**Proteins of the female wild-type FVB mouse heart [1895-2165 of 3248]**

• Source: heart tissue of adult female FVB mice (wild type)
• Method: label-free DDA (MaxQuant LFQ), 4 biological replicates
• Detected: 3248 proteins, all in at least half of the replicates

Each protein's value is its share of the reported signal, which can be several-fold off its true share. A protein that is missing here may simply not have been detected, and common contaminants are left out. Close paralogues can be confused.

1895. Prps1/Prps2 (Ribose-phosphate pyrophosphokinase 1) [15 ppm]
1896. Sf3a3 (Splicing factor 3A subunit 3) [15 ppm]
1897. Lrrc57 (Leucine-rich repeat-containing protein 57) [15 ppm]
1898. Twf1 (Twinfilin-1) [15 ppm]
1899. Rilp (Rab-interacting lysosomal protein) [15 ppm]
1900. Slpi (Antileukoproteinase) [15 ppm, detected in 2 of 4]
1901. Stxbp3 (Syntaxin-binding protein 3) [15 ppm]
1902. Sec13 (Protein SEC13 homolog) [15 ppm]
1903. Ccdc127 (Coiled-coil domain-containing protein 127) [15 ppm]
1904. Slc25a46 (Mitochondrial outer membrane protein SLC25A46) [15 ppm]
1905. Lonp2 (Lon protease homolog 2, peroxisomal) [15 ppm]
1906. Dcakd (Dephospho-CoA kinase domain-containing protein) [15 ppm]
1907. Vcan (Versican core protein) [15 ppm]
1908. Wfs1 (Wolframin) [15 ppm]
1909. Mrpl17 (Large ribosomal subunit protein bL17m) [15 ppm]
1910. Apoc3 (Apolipoprotein C-III) [15 ppm]
1911. Asb2 (Ankyrin repeat and SOCS box protein 2) [15 ppm]
1912. Nme3 (Nucleoside diphosphate kinase 3) [15 ppm]
1913. Ndufaf4 (NADH dehydrogenase [ubiquinone] 1 alpha subcomplex assembly factor 4) [15 ppm]
1914. Ephx1 (Epoxide hydrolase 1) [15 ppm]
1915. Fkbp8 (Peptidyl-prolyl cis-trans isomerase FKBP8) [14 ppm]
1916. Gimap4 (GTPase IMAP family member 4) [14 ppm]
1917. Dek (Protein DEK) [14 ppm]
1918. Pfdn2 (Prefoldin subunit 2) [14 ppm]
1919. Tigar (Fructose-2,6-bisphosphatase TIGAR) [14 ppm]
1920. Anks1a (Ankyrin repeat and SAM domain-containing protein 1A) [14 ppm]
1921. Phyhd1 (Phytanoyl-CoA dioxygenase domain-containing protein 1) [14 ppm]
1922. Asah1 (Acid ceramidase) [14 ppm]
1923. Flot1 (Flotillin-1) [14 ppm]
1924. Fmo2 (Dimethylaniline monooxygenase [N-oxide-forming] 2) [14 ppm]
1925. Anp32e (Acidic leucine-rich nuclear phosphoprotein 32 family member E) [14 ppm, detected in 3 of 4]
1926. Plcd1 (1-phosphatidylinositol 4,5-bisphosphate phosphodiesterase delta-1) [14 ppm]
1927. Kyat1 (Kynurenine--oxoglutarate transaminase 1) [14 ppm]
1928. Hspa2 (Heat shock-related 70 kDa protein 2) [14 ppm]
1929. Tbcb (Tubulin-folding cofactor B) [14 ppm]
1930. Parp1 (Poly [ADP-ribose] polymerase) [14 ppm]
1931. Kpna2 (Importin subunit alpha-1) [14 ppm]
1932. Pcyt1a (Choline-phosphate cytidylyltransferase A) [14 ppm]
1933. Prkag1 (5'-AMP-activated protein kinase subunit gamma-1) [14 ppm]
1934. Cul4a (Cullin-4A) [14 ppm]
1935. Srrm2 (Serine/arginine repetitive matrix protein 2) [14 ppm]
1936. Bcs1l (Mitochondrial chaperone BCS1) [14 ppm]
1937. Nln (Neurolysin, mitochondrial) [14 ppm]
1938. Dlg1 (Disks large homolog 1) [14 ppm]
1939. Usp4 (Ubiquitin carboxyl-terminal hydrolase 4) [14 ppm]
1940. Ppil1 (Peptidyl-prolyl cis-trans isomerase-like 1) [14 ppm]
1941. Tbrg4 (FAST kinase domain-containing protein 4) [14 ppm]
1942. Cuta (Protein CutA) [14 ppm]
1943. Igkc (Immunoglobulin kappa constant) [14 ppm]
1944. Rab5b (Ras-related protein Rab-5B) [14 ppm]
1945. Pcbd2 (Pterin-4-alpha-carbinolamine dehydratase 2) [14 ppm]
1946. Pyurf (Protein preY, mitochondrial) [14 ppm]
1947. Nudt13 (NAD(P)H pyrophosphatase NUDT13, mitochondrial) [14 ppm]
1948. Rasgrp2 (RAS guanyl-releasing protein 2) [14 ppm, detected in 2 of 4]
1949. Parva (Alpha-parvin) [14 ppm]
1950. Sec22b (Vesicle-trafficking protein SEC22b) [14 ppm]
1951. Nup214 (Nuclear pore complex protein Nup214) [14 ppm]
1952. Ehhadh (Peroxisomal bifunctional enzyme) [14 ppm]
1953. Srp54 (Signal recognition particle subunit SRP54) [14 ppm]
1954. Snrnp200 (U5 small nuclear ribonucleoprotein 200 kDa helicase) [14 ppm]
1955. Actl6a (Actin-like protein 6A) [14 ppm]
1956. Tbc1d4 (TBC1 domain family member 4) [14 ppm]
1957. Ndufaf2 (NADH dehydrogenase [ubiquinone] 1 alpha subcomplex assembly factor 2) [14 ppm]
1958. Pde5a (cGMP-specific 3',5'-cyclic phosphodiesterase) [14 ppm, detected in 3 of 4]
1959. Gna13 (Guanine nucleotide-binding protein subunit alpha-13) [14 ppm]
1960. Snx1 (Sorting nexin-1) [14 ppm]
1961. Klhl40 (Kelch-like protein 40) [14 ppm]
1962. Vps29 (Vacuolar protein sorting-associated protein 29) [14 ppm, detected in 3 of 4]
1963. Gss (Glutathione synthetase) [14 ppm]
1964. Anpep (Aminopeptidase N) [14 ppm]
1965. Shank3 (SH3 and multiple ankyrin repeat domains protein 3) [13 ppm]
1966. Mdn1 (Midasin) [13 ppm, detected in 3 of 4]
1967. Uba3 (NEDD8-activating enzyme E1 catalytic subunit) [13 ppm, detected in 3 of 4]
1968. Nomo1 (BOS complex subunit NOMO1) [13 ppm]
1969. Arpc5 (Actin-related protein 2/3 complex subunit 5) [13 ppm]
1970. Snrpa1 (U2 small nuclear ribonucleoprotein A') [13 ppm]
1971. Xpnpep3 (Xaa-Pro aminopeptidase 3) [13 ppm]
1972. Clta (Clathrin light chain A) [13 ppm]
1973. Isca1 (Iron-sulfur cluster assembly 1 homolog, mitochondrial) [13 ppm]
1974. Lbr (Delta(14)-sterol reductase LBR) [13 ppm]
1975. Cst3 (Cystatin-C) [13 ppm]
1976. Sms (Spermine synthase) [13 ppm]
1977. Itm2b (Integral membrane protein 2B) [13 ppm]
1978. Mbnl1 (Muscleblind-like protein 1) [13 ppm]
1979. Thnsl2 (Threonine synthase-like 2) [13 ppm]
1980. Chp1 (Calcineurin B homologous protein 1) [13 ppm]
1981. Ctsz (Cathepsin Z) [13 ppm]
1982. Cdk5 (Cyclin-dependent kinase 5) [13 ppm]
1983. Hebp1 (Heme-binding protein 1) [13 ppm]
1984. Smarcd3/Smarcd1 (SWI/SNF-related matrix-associated actin-dependent regulator of chromatin subfamily D member 3) [13 ppm, detected in 2 of 4]
1985. Vps13a (Intermembrane lipid transfer protein VPS13A) [13 ppm]
1986. Snrpa (U1 small nuclear ribonucleoprotein A) [13 ppm]
1987. Tjp2 (Tight junction protein 2) [13 ppm]
1988. Wars2 (Tryptophan--tRNA ligase, mitochondrial) [13 ppm]
1989. Rab27b (Ras-related protein Rab-27B) [13 ppm, detected in 2 of 4]
1990. Atl3 (Atlastin-3) [13 ppm]
1991. Fkbp2 (Peptidyl-prolyl cis-trans isomerase FKBP2) [13 ppm]
1992. Atp6v1c1 (V-type proton ATPase subunit C 1) [13 ppm]
1993. Pnp (Purine nucleoside phosphorylase) [13 ppm]
1994. Cd81 (CD81 antigen) [13 ppm]
1995. Phka1 (Phosphorylase b kinase regulatory subunit alpha, skeletal muscle isoform) [13 ppm]
1996. Gna11 (Guanine nucleotide-binding protein subunit alpha-11) [13 ppm]
1997. Rab3gap2 (Rab3 GTPase-activating protein non-catalytic subunit) [13 ppm]
1998. Rasa3 (Ras GTPase-activating protein 3) [13 ppm, detected in 3 of 4]
1999. Ccdc18 (Coiled-coil domain-containing protein 18) [13 ppm, detected in 3 of 4]
2000. Nedd4l (E3 ubiquitin-protein ligase NEDD4-like) [13 ppm]
2001. Uros (Uroporphyrinogen-III synthase) [13 ppm]
2002. Jpt1 (Jupiter microtubule associated homolog 1) [13 ppm]
2003. Tmem256 (Transmembrane protein 256) [13 ppm, detected in 2 of 4]
2004. Slc4a3 (Anion exchange protein 3) [13 ppm]
2005. Dip2b (Disco-interacting protein 2 homolog B) [13 ppm]
2006. Acsl6 (Long-chain-fatty-acid--CoA ligase 6) [13 ppm]
2007. Lias (Lipoyl synthase, mitochondrial) [13 ppm]
2008. Gp5 (Platelet glycoprotein V) [13 ppm, detected in 3 of 4]
2009. Ptpmt1 (Phosphatidylglycerophosphatase and protein-tyrosine phosphatase 1) [13 ppm]
2010. Rhot2 (Mitochondrial Rho GTPase 2) [13 ppm]
2011. Anp32b (Acidic leucine-rich nuclear phosphoprotein 32 family member B) [13 ppm]
2012. Mrps10 (Small ribosomal subunit protein uS10m) [12 ppm]
2013. Rps29 (Small ribosomal subunit protein uS14) [12 ppm, detected in 3 of 4]
2014. Gadd45gip1 (Large ribosomal subunit protein mL64) [12 ppm]
2015. Ranbp2 (E3 SUMO-protein ligase RanBP2) [12 ppm]
2016. Adprh (ADP-ribosylhydrolase ARH1) [12 ppm]
2017. Galm (Galactose mutarotase) [12 ppm]
2018. Dip2c (Dip2c protein) [12 ppm]
2019. Snrpd2 (Small nuclear ribonucleoprotein Sm D2) [12 ppm]
2020. Ctsf (Cathepsin F) [12 ppm]
2021. Sfxn3 (Sideroflexin-3) [12 ppm]
2022. F5 (Coagulation factor V) [12 ppm, detected in 3 of 4]
2023. Ppp2r5d (Serine/threonine-protein phosphatase 2A 56 kDa regulatory subunit) [12 ppm]
2024. Pgm2 (Phosphopentomutase) [12 ppm, detected in 3 of 4]
2025. Nars1 (Asparagine--tRNA ligase, cytoplasmic) [12 ppm]
2026. Aamdc (Mth938 domain-containing protein) [12 ppm]
2027. Bcap31 (B-cell receptor-associated protein 31) [12 ppm]
2028. Camk1/Camk1d (Calcium/calmodulin-dependent protein kinase type 1) [12 ppm]
2029. Slc25a34 (Solute carrier family 25 member 34) [12 ppm]
2030. Dars2 (Aspartate--tRNA ligase, mitochondrial) [12 ppm]
2031. Q6PIU9 (Uncharacterized protein FLJ45252 homolog) [12 ppm]
2032. Hspa12a (Heat shock 70 kDa protein 12A) [12 ppm]
2033. Uqcc1 (Ubiquinol-cytochrome c reductase complex assembly factor 1) [12 ppm]
2034. Nop56 (Nucleolar protein 56) [12 ppm]
2035. Sod3 (Extracellular superoxide dismutase [Cu-Zn]) [12 ppm]
2036. Dync1i2 (Cytoplasmic dynein 1 intermediate chain 2) [12 ppm]
2037. Yme1l1 (ATP-dependent zinc metalloprotease YME1L1) [12 ppm]
2038. Pdap1 (28 kDa heat- and acid-stable phosphoprotein) [12 ppm]
2039. Hdac2 (Histone deacetylase 2) [12 ppm]
2040. Rab11fip5 (Rab11 family-interacting protein 5) [12 ppm]
2041. Appl1 (DCC-interacting protein 13-alpha) [12 ppm]
2042. H2-Ab1 (H-2 class II histocompatibility antigen, A-Q beta chain) [12 ppm]
2043. Igtp (Immunity-related GTPase family M protein 3) [12 ppm, detected in 3 of 4]
2044. Rsl1d1 (Ribosomal L1 domain-containing protein 1) [12 ppm]
2045. Nudt7 (Peroxisomal coenzyme A diphosphatase NUDT7) [12 ppm]
2046. Bpnt1 (3'(2'),5'-bisphosphate nucleotidase 1) [12 ppm]
2047. Selp (P-selectin) [12 ppm, detected in 2 of 4]
2048. Igkv12-41 (Immunoglobulin kappa chain variable 12-41) [12 ppm, detected in 3 of 4]
2049. Homer1 (Homer protein homolog 1) [12 ppm]
2050. Ralgapa2 (Ral GTPase-activating protein subunit alpha-2) [12 ppm, detected in 3 of 4]
2051. Hgs (Hepatocyte growth factor-regulated tyrosine kinase substrate) [12 ppm]
2052. Pfdn5 (Prefoldin subunit 5) [12 ppm]
2053. Sdcbp (Syntenin-1) [12 ppm]
2054. Snapin (SNARE-associated protein Snapin) [12 ppm]
2055. Tomm20 (Mitochondrial import receptor subunit TOM20 homolog) [12 ppm]
2056. Skap2 (Src kinase-associated phosphoprotein 2) [12 ppm, detected in 3 of 4]
2057. Mfap5 (Microfibrillar-associated protein 5) [12 ppm, detected in 3 of 4]
2058. Ppm1k (Protein phosphatase Mn(2+)-dependent 1K) [11 ppm]
2059. Pm20d1 (N-fatty-acyl-amino acid synthase/hydrolase PM20D1) [11 ppm]
2060. Kank3 (KN motif and ankyrin repeat domain-containing protein 3) [11 ppm]
2061. Csnk2b (Casein kinase II subunit beta) [11 ppm]
2062. Rpl18a (Large ribosomal subunit protein eL20) [11 ppm]
2063. Ca14 (Carbonic anhydrase 14) [11 ppm]
2064. Cutc (Copper homeostasis protein cutC homolog) [11 ppm]
2065. Cr1l (Complement component receptor 1-like protein) [11 ppm]
2066. Paip1 (Polyadenylate-binding protein-interacting protein 1) [11 ppm]
2067. Eif3h (Eukaryotic translation initiation factor 3 subunit H) [11 ppm]
2068. F830016B08Rik (Interferon-gamma-inducible GTPase Ifgga4 protein) [11 ppm, detected in 3 of 4]
2069. Uqcc3 (Ubiquinol-cytochrome-c reductase complex assembly factor 3) [11 ppm]
2070. Pcyt2 (Ethanolamine-phosphate cytidylyltransferase) [11 ppm, detected in 3 of 4]
2071. Srrt (Serrate RNA effector molecule homolog) [11 ppm]
2072. Mrps17 (Small ribosomal subunit protein uS17m) [11 ppm]
2073. Pex14 (Peroxisomal membrane protein PEX14) [11 ppm]
2074. Ppp6r1 (Serine/threonine-protein phosphatase 6 regulatory subunit 1) [11 ppm]
2075. Clasp2 (CLIP-associating protein 2) [11 ppm]
2076. Tomm34 (Mitochondrial import receptor subunit TOM34) [11 ppm]
2077. Pxdn (Peroxidasin homolog) [11 ppm]
2078. Pdp2 ([Pyruvate dehydrogenase [acetyl-transferring]]-phosphatase 2, mitochondrial) [11 ppm]
2079. Snx5 (Sorting nexin-5) [11 ppm]
2080. Gnpat (Dihydroxyacetone phosphate acyltransferase) [11 ppm]
2081. Pfkfb1 (6-phosphofructo-2-kinase/fructose-2,6-bisphosphatase 1) [11 ppm]
2082. Scrib (Protein scribble homolog) [11 ppm]
2083. Klc1 (Kinesin light chain 1) [11 ppm]
2084. Sacs (Sacsin) [11 ppm]
2085. Mrpl43 (Large ribosomal subunit protein mL43) [11 ppm]
2086. Copg1 (Coatomer subunit gamma-1) [11 ppm]
2087. G6pdx (Glucose-6-phosphate 1-dehydrogenase X) [11 ppm]
2088. Abhd14b (Putative protein-lysine deacylase ABHD14B) [11 ppm]
2089. Ybx3 (Y-box-binding protein 3) [11 ppm]
2090. Rbm39 (RNA-binding protein 39) [11 ppm]
2091. Zw10 (Centromere/kinetochore protein zw10 homolog) [11 ppm]
2092. Pea15 (Astrocytic phosphoprotein PEA-15) [11 ppm]
2093. Tnks1bp1 (182 kDa tankyrase-1-binding protein) [11 ppm]
2094. Dnajb2 (DnaJ homolog subfamily B member 2) [11 ppm]
2095. Nt5dc3 (5'-nucleotidase domain-containing protein 3) [11 ppm]
2096. Slc30a9 (Proton-coupled zinc antiporter SLC30A9, mitochondrial) [11 ppm]
2097. Mrps2 (Small ribosomal subunit protein uS2m) [11 ppm]
2098. Slc2a3 (Solute carrier family 2, facilitated glucose transporter member 3) [11 ppm]
2099. Nono (Non-POU domain-containing octamer-binding protein) [11 ppm]
2100. Grb2 (Growth factor receptor-bound protein 2) [11 ppm]
2101. Tafazzin (Tafazzin) [11 ppm, detected in 3 of 4]
2102. Retreg1 (Reticulophagy regulator 1) [11 ppm]
2103. Ces1b (Carboxylic ester hydrolase) [11 ppm]
2104. Mpv17 (Mitochondrial inner membrane protein Mpv17) [11 ppm]
2105. Mpp1 (55 kDa erythrocyte membrane protein) [11 ppm]
2106. Copb2 (Coatomer subunit beta') [11 ppm]
2107. Ciapin1 (Anamorsin) [11 ppm]
2108. Map1lc3a (Microtubule-associated protein 1 light chain 3 alpha) [11 ppm]
2109. Plxnb2 (Plexin-B2) [11 ppm]
2110. Atxn10 (Ataxin-10) [11 ppm]
2111. Btf3 (Transcription factor BTF3) [11 ppm]
2112. Ccdc47 (PAT complex subunit CCDC47) [11 ppm]
2113. Vps28 (Vacuolar protein sorting-associated protein 28 homolog) [11 ppm]
2114. Inpp5a (Inositol polyphosphate-5-phosphatase A) [11 ppm]
2115. Bag5 (BAG family molecular chaperone regulator 5) [11 ppm]
2116. Cops7a (COP9 signalosome complex subunit 7a) [11 ppm]
2117. Stau1 (Double-stranded RNA-binding protein Staufen homolog 1) [11 ppm]
2118. Gaa (Lysosomal alpha-glucosidase) [11 ppm]
2119. Cul1 (Cullin-1) [11 ppm]
2120. Ppp6r3 (Serine/threonine-protein phosphatase 6 regulatory subunit 3) [10 ppm]
2121. Mien1 (Migration and invasion enhancer 1) [10 ppm]
2122. Glg1 (Golgi apparatus protein 1) [10 ppm]
2123. Vps36 (Vacuolar protein-sorting-associated protein 36) [10 ppm]
2124. Tecrl (Trans-2,3-enoyl-CoA reductase-like) [10 ppm, detected in 3 of 4]
2125. Pabpn1 (Polyadenylate-binding protein 2) [10 ppm]
2126. Yap1 (Transcriptional coactivator YAP1) [10 ppm]
2127. Psmd8 (26S proteasome non-ATPase regulatory subunit 8) [10 ppm, detected in 3 of 4]
2128. Mrpl1 (Large ribosomal subunit protein uL1m) [10 ppm]
2129. Srsf10 (Serine/arginine-rich splicing factor 10) [10 ppm]
2130. Mrpl55 (Large ribosomal subunit protein mL55) [10 ppm]
2131. Popdc2 (Popeye domain-containing protein 2) [10 ppm]
2132. Fbln5 (Fibulin-5) [10 ppm]
2133. Trnt1 (CCA tRNA nucleotidyltransferase 1, mitochondrial) [10 ppm]
2134. Mrpl27 (Large ribosomal subunit protein bL27m) [10 ppm]
2135. Edc4 (Enhancer of mRNA-decapping protein 4) [10 ppm, detected in 3 of 4]
2136. Eif2b5 (Translation initiation factor eIF2B subunit epsilon) [10 ppm]
2137. Cpn2 (Carboxypeptidase N subunit 2) [10 ppm]
2138. Rufy1 (RUN and FYVE domain-containing protein 1) [10 ppm]
2139. Ppm1b (Protein phosphatase 1B) [10 ppm]
2140. Slc25a51 (Mitochondrial nicotinamide adenine dinucleotide transporter SLC25A51) [10 ppm]
2141. Otud4 (OTU domain-containing protein 4) [10 ppm]
2142. Ppat (Amidophosphoribosyltransferase) [10 ppm]
2143. Get4 (Golgi to ER traffic protein 4 homolog) [10 ppm]
2144. Thrap3 (Thyroid hormone receptor-associated protein 3) [10 ppm]
2145. Emc3 (ER membrane protein complex subunit 3) [10 ppm]
2146. Babam2 (BRISC and BRCA1-A complex member 2) [10 ppm]
2147. Abi1 (Abl interactor 1) [10 ppm]
2148. Lgmn (Legumain) [10 ppm]
2149. Nek9 (Serine/threonine-protein kinase Nek9) [10 ppm]
2150. Diaph1 (Protein diaphanous homolog 1) [10 ppm]
2151. Mtrex (Exosome RNA helicase MTR4) [10 ppm]
2152. Pnpo (Pyridoxine-5'-phosphate oxidase) [10 ppm]
2153. Kctd12 (BTB/POZ domain-containing protein KCTD12) [10 ppm]
2154. Pir (Pirin) [9.9 ppm]
2155. Csrp2 (Cysteine and glycine-rich protein 2) [9.9 ppm, detected in 3 of 4]
2156. Gltp (Glycolipid transfer protein) [9.9 ppm, detected in 3 of 4]
2157. Rps6kb2 (Ribosomal protein S6 kinase beta-2) [9.9 ppm]
2158. Enah (Protein enabled homolog) [9.9 ppm]
2159. Sec16a (Protein transport protein Sec16A) [9.9 ppm]
2160. Rcc1 (Regulator of chromosome condensation) [9.8 ppm]
2161. Ccdc51 (Mitochondrial potassium channel) [9.8 ppm, detected in 3 of 4]
2162. Grn (Progranulin) [9.8 ppm]
2163. Rab8a (Ras-related protein Rab-8A) [9.8 ppm]
2164. Txndc12 (Thioredoxin domain-containing protein 12) [9.8 ppm]
2165. Col16a1 (Collagen alpha-1(XVI) chain) [9.8 ppm]